## trxr-1 Thioredoxin reductase 1, Caenorhabditis elegans

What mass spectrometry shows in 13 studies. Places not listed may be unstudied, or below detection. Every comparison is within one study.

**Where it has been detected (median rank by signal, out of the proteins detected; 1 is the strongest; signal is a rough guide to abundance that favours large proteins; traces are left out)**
whole organism	rank 2100 of 5100 (3 studies, 1900 to 2400)
L4 larva	rank 2400 of 6000 (1 study)
young adult	rank 2300 of 5200 (2 studies, 1900 to 2800)
whole animal	rank 2600 of 6000 (1 study)
whole body	rank 3500 of 5200 (5 studies, 2900 to 3600)

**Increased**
adult day 10 vs adult day 1 — single whole adult Caenorhabditis elegans worms — 2.5x (n=10)
adult day 10 vs adult day 5 — single whole adult Caenorhabditis elegans worms — 1.8x (n=10)
day 15 vs day 1 of adulthood, wild type — whole adult C. elegans worms — 2.3x (n=4)